**Trypanosoma cruzi Tc00.1047053507583.20, Nucleolar protein, putative [Q4CX97]**

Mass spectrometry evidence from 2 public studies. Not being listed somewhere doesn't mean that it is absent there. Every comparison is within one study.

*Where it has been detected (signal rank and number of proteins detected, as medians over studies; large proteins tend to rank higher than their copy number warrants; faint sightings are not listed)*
cultured cells: no. 810 of 3200 (1 study)
epimastigotes: no. 1400 of 7500 (1 study)
amastigotes: no. 1700 of 4700 (1 study)
cultured cells (Trypanosoma cruzi with Rattus norvegicus): no. 1400 of 3100 (1 study)

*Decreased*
metacyclic trypomastigotes vs epimastigotes [Trypanosoma cruzi Sylvio X10 metacyclic trypomastigotes purified from culture vs Trypanosoma cruzi Sylvio X10 epimastigotes from axenic culture]: 1.9x (n=4)
amastigotes vs epimastigotes [Trypanosoma cruzi Sylvio X10 amastigotes purified from infected H9-C2 cardiomyocyte cultures vs Trypanosoma cruzi Sylvio X10 epimastigotes from axenic culture]: 2.2x (n=4)